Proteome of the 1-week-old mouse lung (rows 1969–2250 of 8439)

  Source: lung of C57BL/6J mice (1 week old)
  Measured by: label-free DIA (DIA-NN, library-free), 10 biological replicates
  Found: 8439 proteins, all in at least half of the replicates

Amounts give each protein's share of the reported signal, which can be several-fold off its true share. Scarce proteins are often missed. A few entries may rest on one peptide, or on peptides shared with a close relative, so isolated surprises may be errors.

1969. Cask, Peripheral plasma membrane protein CASK [O70589]  57 ppm
1970. Isyna1, Inositol-3-phosphate synthase 1 [Q9JHU9]  57 ppm
1971. Arpin, Arpin [Q9D0A3]  57 ppm
1972. Micos10, MICOS complex subunit Mic10 [Q7TNS2]  57 ppm
1973. Pdpr, Pyruvate dehydrogenase phosphatase regulatory subunit, mitochondrial [Q7TSQ8]  57 ppm
1974. Svil, Supervillin [Q8K4L3]  57 ppm
1975. Rab8b, Ras-related protein Rab-8B [P61028]  57 ppm
1976. Nenf, Neudesin [Q9CQ45]  57 ppm
1977. Arl6ip1, ADP-ribosylation factor-like protein 6-interacting protein 1 [Q9JKW0]  56 ppm
1978. Ppp2r5d, Serine/threonine-protein phosphatase 2A 56 kDa regulatory subunit [Q7TNL5]  56 ppm
1979. Mars1, Methionine--tRNA ligase, cytoplasmic [Q68FL6]  56 ppm
1980. Pfdn6, Prefoldin subunit 6 [Q03958]  56 ppm
1981. P4ha1, Prolyl 4-hydroxylase subunit alpha-1 [Q60715]  56 ppm
1982. Naa15, N-alpha-acetyltransferase 15, NatA auxiliary subunit [Q80UM3]  56 ppm
1983. Prpf40a, Pre-mRNA-processing factor 40 homolog A [Q9R1C7]  56 ppm
1984. Flnc, Filamin-C [Q8VHX6]  56 ppm
1985. Adh6a, Alcohol dehydrogenase 6A (class V) [E9Q5Z6]  56 ppm, seen in 6 of 10
1986. Cpsf7, Cleavage and polyadenylation specificity factor subunit 7 [Q8BTV2]  56 ppm
1987. Cstdc5, Cystatin domain-containing 5 [Q497J0]  56 ppm
1988. Chmp3, Charged multivesicular body protein 3 [Q9CQ10]  56 ppm
1989. Pfn2, Profilin-2 [Q9JJV2]  56 ppm
1990. Hmox2, Heme oxygenase 2 [O70252]  56 ppm
1991. Espl1, Separin [P60330]  56 ppm
1992. Lpcat3, Lysophospholipid acyltransferase 5 [Q91V01]  56 ppm
1993. Bpnt1, 3'(2'),5'-bisphosphate nucleotidase 1 [Q9Z0S1]  56 ppm
1994. Uba3, NEDD8-activating enzyme E1 catalytic subunit [Q8C878]  56 ppm
1995. Slc25a10, Mitochondrial dicarboxylate carrier [Q9QZD8]  56 ppm
1996. Dhrs4, Dehydrogenase/reductase SDR family member 4 [Q99LB2]  56 ppm
1997. Nup155, Nuclear pore complex protein Nup155 [Q99P88]  56 ppm
1998. Nomo1, BOS complex subunit NOMO1 [Q6GQT9]  56 ppm
1999. Kpna6, Importin subunit alpha-7 [O35345]  56 ppm
2000. Ctps1, CTP synthase 1 [P70698]  55 ppm
2001. Sec23b, Protein transport protein Sec23B [Q9D662]  55 ppm
2002. Tmem119, Transmembrane protein 119 [Q8R138]  55 ppm
2003. Npr2, Atrial natriuretic peptide receptor 2 [Q6VVW5]  55 ppm
2004. Cemip2, Cell surface hyaluronidase [Q5FWI3]  55 ppm
2005. Ktn1, Kinectin [Q61595]  55 ppm
2006. Pofut2, GDP-fucose protein O-fucosyltransferase 2 [Q8VHI3]  55 ppm
2007. Ndufv2, NADH dehydrogenase [ubiquinone] flavoprotein 2, mitochondrial [Q9D6J6]  55 ppm
2008. Elmo1, Engulfment and cell motility protein 1 [Q8BPU7]  55 ppm
2009. Ggt6, Glutathione hydrolase 6 [Q6PDE7]  55 ppm
2010. Gga1, ADP-ribosylation factor-binding protein GGA1 [Q8R0H9]  55 ppm
2011. Acot1, Acyl-coenzyme A thioesterase 1 [O55137]  55 ppm
2012. Nqo2, Ribosyldihydronicotinamide dehydrogenase [quinone] [Q9JI75]  55 ppm
2013. Stoml2, Stomatin-like protein 2, mitochondrial [Q99JB2]  55 ppm
2014. Krt10, Keratin, type I cytoskeletal 10 [P02535]  55 ppm
2015. Raver1, Ribonucleoprotein PTB-binding 1 [Q9CW46]  55 ppm
2016. C1qbp, Complement component 1 Q subcomponent-binding protein, mitochondrial [O35658]  55 ppm
2017. Gmppb, Mannose-1-phosphate guanylyltransferase catalytic subunit beta [Q8BTZ7]  55 ppm
2018. Ppp6r3, Serine/threonine-protein phosphatase 6 regulatory subunit 3 [Q922D4]  55 ppm
2019. Ncln, BOS complex subunit NCLN [Q8VCM8]  55 ppm
2020. Gde1, Glycerophosphodiester phosphodiesterase 1 [Q9JL56]  55 ppm
2021. Vbp1, Prefoldin subunit 3 [P61759]  55 ppm
2022. Psme3, Proteasome activator complex subunit 3 [P61290]  55 ppm
2023. Mrpl11, Large ribosomal subunit protein uL11m [Q9CQF0]  55 ppm
2024. Sec24d, Sec24-related gene family, member D (S. cerevisiae) [Q6NXL1]  55 ppm
2025. Sftpd, Pulmonary surfactant-associated protein D [P50404]  55 ppm
2026. Usp4, Ubiquitin carboxyl-terminal hydrolase 4 [P35123]  55 ppm
2027. Glrx, Glutaredoxin-1 [Q9QUH0]  55 ppm
2028. Ndufa3, NADH dehydrogenase [ubiquinone] 1 alpha subcomplex subunit 3 [Q9CQ91]  55 ppm
2029. Urod, Uroporphyrinogen decarboxylase [P70697]  55 ppm
2030. Memo1, Protein MEMO1 [Q91VH6]  55 ppm
2031. Nae1, NEDD8-activating enzyme E1 regulatory subunit [Q8VBW6]  55 ppm
2032. Srp72, Signal recognition particle subunit SRP72 [F8VQC1]  54 ppm
2033. Nck2, Cytoplasmic protein NCK2 [O55033]  54 ppm
2034. Eps8l2, Epidermal growth factor receptor kinase substrate 8-like protein 2 [Q99K30]  54 ppm
2035. Poglut3, Protein O-glucosyltransferase 3 [G5E897]  54 ppm
2036. Arfgap2, ADP-ribosylation factor GTPase-activating protein 2 [Q99K28]  54 ppm
2037. Ctbp2, C-terminal-binding protein 2 [P56546]  54 ppm
2038. Srp54c, Signal recognition particle 54 kDa protein [E9PXC0]  54 ppm
2039. Sart3, Spliceosome associated factor 3, U4/U6 recycling protein [Q9JLI8]  54 ppm
2040. Itpa, Inosine triphosphate pyrophosphatase [Q9D892]  54 ppm
2041. Spcs3, Signal peptidase complex subunit 3 [Q6ZWQ7]  54 ppm
2042. Stk24, Serine/threonine-protein kinase 24 [Q99KH8]  54 ppm
2043. Cnpy4, Protein canopy homolog 4 [Q8BQ47]  54 ppm
2044. Psmb8, Proteasome subunit beta type-8 [P28063]  54 ppm
2045. Pfas, Phosphoribosylformylglycinamidine synthase [Q5SUR0]  54 ppm
2046. Cdc23, Cell division cycle protein 23 homolog [Q8BGZ4]  54 ppm
2047. Epb41, Protein 4.1 [P48193]  54 ppm
2048. Aspn, Asporin [Q99MQ4]  54 ppm
2049. Agk, Acylglycerol kinase, mitochondrial [Q9ESW4]  54 ppm
2050. Kpna3, Importin subunit alpha-4 [O35344]  54 ppm
2051. Timm8a1, Mitochondrial import inner membrane translocase subunit Tim8 A [Q9WVA2]  54 ppm
2052. Mri1, Methylthioribose-1-phosphate isomerase [Q9CQT1]  54 ppm
2053. Eny2, Transcription and mRNA export factor ENY2 [Q9JIX0]  54 ppm
2054. Prps1, Ribose-phosphate pyrophosphokinase 1 [Q9D7G0]  53 ppm
2055. Smarce1, SWI/SNF-related matrix-associated actin-dependent regulator of chromatin subfamily E member 1 [O54941]  53 ppm
2056. Pnn, Pinin [O35691]  53 ppm
2057. Bak1, Bcl-2 homologous antagonist/killer [O08734]  53 ppm
2058. Ctss, Cathepsin S [O70370]  53 ppm
2059. Sdhd, Succinate dehydrogenase [ubiquinone] cytochrome b small subunit, mitochondrial [Q9CXV1]  53 ppm
2060. Pbdc1, Protein PBDC1 [Q9D0B6]  53 ppm
2061. Igf2bp2, Insulin-like growth factor 2 mRNA-binding protein 2 [Q5SF07]  53 ppm
2062. Usp9x, Ubiquitin carboxyl-terminal hydrolase 9X [P70398]  53 ppm
2063. Irf2bp2, Interferon regulatory factor 2-binding protein 2 [E9Q1P8]  53 ppm
2064. Gpd2, Glycerol-3-phosphate dehydrogenase, mitochondrial [Q64521]  53 ppm
2065. Fermt3, Fermitin family homolog 3 [Q8K1B8]  53 ppm
2066. Tsc22d4, TSC22 domain family protein 4 [Q9EQN3]  53 ppm
2067. Brk1, Protein BRICK1 [Q91VR8]  53 ppm
2068. Cops8, COP9 signalosome complex subunit 8 [Q8VBV7]  53 ppm
2069. Tnpo2, Transportin-2 [Q99LG2]  53 ppm
2070. Ptpn11, Tyrosine-protein phosphatase non-receptor type 11 [P35235]  53 ppm
2071. Naalad2, N-acetylated-alpha-linked acidic dipeptidase 2 [Q9CZR2]  53 ppm
2072. Rab22a, Ras-related protein Rab-22A [P35285]  52 ppm
2073. Vps26b, Vacuolar protein sorting-associated protein 26B [Q8C0E2]  52 ppm
2074. Gns, N-acetylglucosamine-6-sulfatase [Q8BFR4]  52 ppm
2075. Ces1c, Carboxylesterase 1C [P23953]  52 ppm
2076. Wdr77, Methylosome protein WDR77 [Q99J09]  52 ppm
2077. Nefh, Neurofilament heavy polypeptide [P19246]  52 ppm, seen in 7 of 10
2078. Luc7l3, Luc7-like protein 3 [Q5SUF2]  52 ppm
2079. Dr1, Protein Dr1 [Q91WV0]  52 ppm
2080. Galnt2, Polypeptide N-acetylgalactosaminyltransferase 2 [Q6PB93]  52 ppm
2081. F13a1, Coagulation factor XIII A chain [Q8BH61]  52 ppm
2082. Snw1, SNW domain-containing protein 1 [Q9CSN1]  52 ppm
2083. Edc4, Enhancer of mRNA-decapping protein 4 [Q3UJB9]  52 ppm
2084. Ipo9, Importin-9 [Q91YE6]  52 ppm
2085. Tmem33, Transmembrane protein 33 [Q9CR67]  52 ppm
2086. Ubr4, E3 ubiquitin-protein ligase UBR4 [A2AN08]  52 ppm
2087. Cldn18, Claudin-18 [P56857]  52 ppm
2088. Hbb-y, Hemoglobin subunit epsilon-Y2 [P02104]  52 ppm, seen in 9 of 10
2089. Rdh5, Retinol dehydrogenase 5 [O55240]  52 ppm, seen in 9 of 10
2090. Timm50, Mitochondrial import inner membrane translocase subunit TIM50 [Q9D880]  52 ppm
2091. Ppp6c, Serine/threonine-protein phosphatase 6 catalytic subunit [Q9CQR6]  52 ppm
2092. Atp8a1, Phospholipid-transporting ATPase IA [P70704]  52 ppm
2093. Trap1, Heat shock protein 75 kDa, mitochondrial [Q9CQN1]  52 ppm
2094. Stat3, Signal transducer and activator of transcription 3 [P42227]  52 ppm
2095. Fhl3, Four and a half LIM domains protein 3 [Q9R059]  51 ppm
2096. Kank3, KN motif and ankyrin repeat domain-containing protein 3 [Q9Z1P7]  51 ppm
2097. Mical1, [F-actin]-monooxygenase MICAL1 [Q8VDP3]  51 ppm
2098. Mapkapk2, MAP kinase-activated protein kinase 2 [P49138]  51 ppm
2099. Plxnb2, Plexin-B2 [B2RXS4]  51 ppm
2100. Sccpdh, Saccharopine dehydrogenase-like oxidoreductase [Q8R127]  51 ppm
2101. Fryl, FRY-like transcription coactivator [F8VQ05]  51 ppm
2102. Ndufa11, NADH dehydrogenase [ubiquinone] 1 alpha subcomplex subunit 11 [Q9D8B4]  51 ppm
2103. Golt1b, Vesicle transport protein GOT1B [Q9CR60]  51 ppm
2104. Ttc38, Tetratricopeptide repeat protein 38 [A3KMP2]  51 ppm
2105. Hdgfl2, Hepatoma-derived growth factor-related protein 2 [Q3UMU9]  51 ppm
2106. Pitpnb, Phosphatidylinositol transfer protein beta isoform [P53811]  51 ppm
2107. Igf2bp3, Insulin-like growth factor 2 mRNA-binding protein 3 [Q9CPN8]  51 ppm
2108. Dnmt1, DNA (cytosine-5)-methyltransferase 1 [P13864]  51 ppm
2109. Pttg1ip, Pituitary tumor-transforming gene 1 protein-interacting protein [Q8R143]  51 ppm
2110. Cdk6, Cyclin-dependent kinase 6 [Q64261]  51 ppm
2111. Casp7, Caspase-7 [P97864]  51 ppm
2112. Ccdc47, PAT complex subunit CCDC47 [Q9D024]  51 ppm
2113. Plscr1, Phospholipid scramblase 1 [Q9JJ00]  51 ppm
2114. Ccdc138, Coiled-coil domain-containing protein 138 [Q0VF22]  51 ppm, seen in 9 of 10
2115. Sorbs1, Sorbin and SH3 domain-containing protein 1 [Q62417]  51 ppm
2116. Prpf6, Pre-mRNA-processing factor 6 [Q91YR7]  51 ppm
2117. Slbp, Histone RNA hairpin-binding protein [P97440]  51 ppm, seen in 5 of 10
2118. Srprb, Signal recognition particle receptor subunit beta [P47758]  51 ppm
2119. Drg2, Developmentally-regulated GTP-binding protein 2 [Q9QXB9]  51 ppm
2120. Hs2st1, Heparan sulfate 2-O-sulfotransferase 1 [Q8R3H7]  51 ppm
2121. Prkg1, cGMP-dependent protein kinase 1 [P0C605]  51 ppm
2122. Apoc1, Apolipoprotein C-I [P34928]  51 ppm, seen in 9 of 10
2123. Nploc4, Nuclear protein localization protein 4 homolog [P60670]  51 ppm
2124. Rap2a, Ras-related protein Rap-2a [Q80ZJ1]  51 ppm
2125. Tmx4, Thioredoxin-related transmembrane protein 4 [Q8C0L0]  51 ppm
2126. Lancl1, Glutathione S-transferase LANCL1 [O89112]  50 ppm
2127. Lamtor3, Ragulator complex protein LAMTOR3 [O88653]  50 ppm
2128. Gm2a, Ganglioside GM2 activator [Q60648]  50 ppm
2129. Bag1, BAG family molecular chaperone regulator 1 [Q60739]  50 ppm
2130. Gnpda2, Glucosamine-6-phosphate deaminase 2 [Q9CRC9]  50 ppm
2131. Hmgcl, Hydroxymethylglutaryl-CoA lyase, mitochondrial [P38060]  50 ppm
2132. Ptgr2, Prostaglandin reductase 2 [Q8VDQ1]  50 ppm
2133. Arglu1, Arginine and glutamate-rich protein 1 [Q3UL36]  50 ppm
2134. Ltf, Lactotransferrin [P08071]  50 ppm
2135. Vrk1, Serine/threonine-protein kinase VRK1 [Q80X41]  50 ppm
2136. Ndufs5, NADH dehydrogenase [ubiquinone] iron-sulfur protein 5 [Q99LY9]  50 ppm
2137. Supt5h, Transcription elongation factor SPT5 [O55201]  50 ppm
2138. Trim16, Tripartite motif-containing protein 16 [Q99PP9]  50 ppm
2139. Stat1, Signal transducer and activator of transcription 1 [P42225]  50 ppm
2140. Faf2, FAS-associated factor 2 [Q3TDN2]  50 ppm
2141. Ank1, Ankyrin-1 [Q02357]  50 ppm
2142. Plaa, Phospholipase A-2-activating protein [P27612]  50 ppm
2143. Nampt, Nicotinamide phosphoribosyltransferase [Q99KQ4]  50 ppm
2144. Nudt5, ADP-sugar pyrophosphatase [Q9JKX6]  50 ppm
2145. Grpel1, GrpE protein homolog 1, mitochondrial [Q99LP6]  50 ppm
2146. Apoo, MICOS complex subunit Mic26 [Q9DCZ4]  50 ppm
2147. Drap1, Dr1-associated corepressor [Q9D6N5]  49 ppm
2148. Esyt2, Extended synaptotagmin-2 [Q3TZZ7]  49 ppm
2149. Ppp2cb, Serine/threonine-protein phosphatase 2A catalytic subunit beta isoform [P62715]  49 ppm
2150. Rab12, Ras-related protein Rab-12 [P35283]  49 ppm
2151. Agpat4, 1-acyl-sn-glycerol-3-phosphate acyltransferase delta [Q8K4X7]  49 ppm
2152. Tsg101, Tumor susceptibility gene 101 protein [Q61187]  49 ppm
2153. Lactb2, Endoribonuclease LACTB2 [Q99KR3]  49 ppm
2154. Uba6, Ubiquitin-like modifier-activating enzyme 6 [Q8C7R4]  49 ppm
2155. Ctnnbl1, Beta-catenin-like protein 1 [Q9CWL8]  49 ppm
2156. Ago2, Protein argonaute-2 [Q8CJG0]  49 ppm
2157. Nhlrc2, NHL repeat-containing protein 2 [Q8BZW8]  49 ppm
2158. Pef1, Peflin [Q8BFY6]  49 ppm
2159. Bpifa1, BPI fold-containing family A member 1 [P97361]  49 ppm, seen in 9 of 10
2160. Smarca2, SWI/SNF-related matrix-associated actin-dependent regulator of chromatin subfamily A member 2 [Q6DIC0]  49 ppm
2161. Nup210, Nuclear pore membrane glycoprotein 210 [Q9QY81]  49 ppm
2162. Arid1a, AT-rich interactive domain-containing protein 1A [A2BH40]  49 ppm
2163. Ankrd13a, Ankyrin repeat domain-containing protein 13A [Q80UP5]  49 ppm
2164. Atp6v1h, V-type proton ATPase subunit H [Q8BVE3]  49 ppm
2165. Gphn, Gephyrin [Q8BUV3]  49 ppm
2166. Arhgap17, Rho GTPase-activating protein 17 [Q3UIA2]  49 ppm
2167. Polr2b, DNA-directed RNA polymerase II subunit RPB2 [Q8CFI7]  49 ppm
2168. Pxdn, Peroxidasin homolog [Q3UQ28]  49 ppm
2169. Tomm70, Mitochondrial import receptor subunit TOM70 [Q9CZW5]  49 ppm
2170. Fzd7, Frizzled-7 [Q61090]  49 ppm
2171. Clip2, CAP-Gly domain-containing linker protein 2 [Q9Z0H8]  49 ppm
2172. Ttn, Titin [A2ASS6]  49 ppm
2173. Mthfd1l, Monofunctional C1-tetrahydrofolate synthase, mitochondrial [Q3V3R1]  49 ppm
2174. Atg3, Ubiquitin-like-conjugating enzyme ATG3 [Q9CPX6]  49 ppm
2175. Cdh11, Cadherin-11 [P55288]  49 ppm
2176. Srsf4, Serine/arginine-rich splicing factor 4 [Q8VE97]  49 ppm
2177. Acp2, Lysosomal acid phosphatase [P24638]  49 ppm
2178. S100a16, Protein S100-A16 [Q9D708]  49 ppm
2179. Glul, Glutamine synthetase [P15105]  49 ppm
2180. Mycbp, c-Myc-binding protein [Q9EQS3]  49 ppm
2181. Hook3, Protein Hook homolog 3 [Q8BUK6]  49 ppm
2182. Stxbp1, Syntaxin-binding protein 1 [O08599]  48 ppm
2183. Npepl1, Probable aminopeptidase NPEPL1 [Q6NSR8]  48 ppm
2184. Dkc1, H/ACA ribonucleoprotein complex subunit DKC1 [Q9ESX5]  48 ppm
2185. Eea1, Early endosome antigen 1 [Q8BL66]  48 ppm
2186. 1810024B03Rik, RIKEN cDNA 1810024B03 gene [Q8BWE1]  48 ppm
2187. Akr1b10, Aldo-keto reductase family 1, member B10 (aldose reductase) [G5E895]  48 ppm
2188. Plcb3, 1-phosphatidylinositol 4,5-bisphosphate phosphodiesterase beta-3 [P51432]  48 ppm
2189. Man2b1, Lysosomal alpha-mannosidase [O09159]  48 ppm
2190. Shank3, SH3 and multiple ankyrin repeat domains protein 3 [Q4ACU6]  48 ppm
2191. Ier3ip1, Immediate early response 3-interacting protein 1 [Q9CR20]  48 ppm
2192. Cryl1, Lambda-crystallin homolog [Q99KP3]  48 ppm
2193. Preb, Guanine nucleotide-exchange factor SEC12 [Q9WUQ2]  48 ppm
2194. Csnk1d, Casein kinase I isoform delta [Q9DC28]  48 ppm
2195. Cab39l, Calcium-binding protein 39-like [Q9DB16]  48 ppm
2196. Rpa2, Replication protein A 32 kDa subunit [Q62193]  48 ppm
2197. Pex19, Peroxisomal biogenesis factor 19 [Q8VCI5]  48 ppm
2198. Pin1, Peptidyl-prolyl cis-trans isomerase NIMA-interacting 1 [Q9QUR7]  48 ppm
2199. Dcc, Netrin receptor DCC [P70211]  48 ppm
2200. Gmpr, GMP reductase 1 [Q9DCZ1]  48 ppm
2201. Mpp1, 55 kDa erythrocyte membrane protein [P70290]  48 ppm
2202. Klc4, Kinesin light chain 4 [Q9DBS5]  48 ppm
2203. C2cd6, Cation channel sperm-associated targeting subunit tau [A0A5F8MPU3]  48 ppm, seen in 7 of 10
2204. Ppp1r14c, Protein phosphatase 1 regulatory subunit 14C [Q8R4S0]  48 ppm
2205. Strn4, Striatin-4 [P58404]  48 ppm
2206. Itgav, Integrin alpha-V [P43406]  48 ppm
2207. P06344, H-2 class II histocompatibility antigen, A-U beta chain  48 ppm
2208. Col12a1, Collagen alpha-1(XII) chain [Q60847]  48 ppm
2209. Ggt5, Glutathione hydrolase 5 proenzyme [Q9Z2A9]  47 ppm
2210. Aimp2, Aminoacyl tRNA synthase complex-interacting multifunctional protein 2 [Q8R010]  47 ppm
2211. Nit1, Deaminated glutathione amidase [Q8VDK1]  47 ppm
2212. Auh, Methylglutaconyl-CoA hydratase, mitochondrial [Q9JLZ3]  47 ppm
2213. Pcbd1, Pterin-4-alpha-carbinolamine dehydratase [P61458]  47 ppm
2214. Nrm, Nurim [Q8VC65]  47 ppm
2215. Endod1, Endonuclease domain-containing 1 protein [Q8C522]  47 ppm
2216. Ppm1b, Protein phosphatase 1B [P36993]  47 ppm
2217. Cggbp1, CGG triplet repeat-binding protein 1 [Q8BHG9]  47 ppm
2218. Cul5, Cullin-5 [Q9D5V5]  47 ppm
2219. Tiprl, TIP41-like protein [Q8BH58]  47 ppm
2220. Serpina3n, Serine protease inhibitor A3N [Q91WP6]  47 ppm
2221. Nagk, N-acetyl-D-glucosamine kinase [Q9QZ08]  47 ppm
2222. Ddx3y, ATP-dependent RNA helicase DDX3Y [Q62095]  47 ppm
2223. Ociad1, OCIA domain-containing protein 1 [Q9CRD0]  47 ppm
2224. Frmd4a, FERM domain-containing protein 4A [Q8BIE6]  47 ppm
2225. Rigi, Antiviral innate immune response receptor RIG-I [Q6Q899]  47 ppm
2226. Mapre2, Microtubule-associated protein RP/EB family member 2 [Q8R001]  47 ppm
2227. Rbm25, RNA-binding protein 25 [B2RY56]  47 ppm
2228. Srp68, Signal recognition particle subunit SRP68 [Q8BMA6]  47 ppm
2229. Ushbp1, Harmonin-binding protein USHBP1 [Q8R370]  47 ppm
2230. Prkaa1, 5'-AMP-activated protein kinase catalytic subunit alpha-1 [Q5EG47]  47 ppm
2231. Soat1, Sterol O-acyltransferase 1 [Q61263]  47 ppm
2232. Snx9, Sorting nexin-9 [Q91VH2]  47 ppm
2233. Cd47, Leukocyte surface antigen CD47 [Q61735]  47 ppm
2234. Syap1, Synapse-associated protein 1 [Q9D5V6]  47 ppm
2235. Copg2, Coatomer subunit gamma-2 [Q9QXK3]  47 ppm
2236. Bles03, UPF0696 protein C11orf68 homolog [Q8VD62]  47 ppm
2237. Arfgap3, ADP-ribosylation factor GTPase-activating protein 3 [Q9D8S3]  47 ppm
2238. Wdr5, WD repeat-containing protein 5 [P61965]  47 ppm
2239. Cstf2, Cleavage stimulation factor subunit 2 [Q8BIQ5]  47 ppm
2240. Pdxdc1, Pyridoxal-dependent decarboxylase domain-containing protein 1 [Q99K01]  47 ppm
2241. Plekho2, Pleckstrin homology domain-containing family O member 2 [Q8K124]  47 ppm
2242. Q6PIU9, Uncharacterized protein FLJ45252 homolog  47 ppm
2243. Ube2h, Ubiquitin-conjugating enzyme E2 H [P62257]  47 ppm
2244. Pkn1, Serine/threonine-protein kinase N1 [P70268]  47 ppm
2245. Chtop, Chromatin target of PRMT1 protein [Q9CY57]  47 ppm
2246. Angptl2, Angiopoietin-related protein 2 [Q9R045]  47 ppm
2247. Higd1b, HIG1 domain family member 1B [Q99JY6]  46 ppm
2248. Prpf3, U4/U6 small nuclear ribonucleoprotein Prp3 [Q922U1]  46 ppm
2249. Ranbp2, E3 SUMO-protein ligase RanBP2 [Q9ERU9]  46 ppm
2250. Plekhf1, Pleckstrin homology domain-containing family F member 1 [Q3TB82]  46 ppm, seen in 8 of 10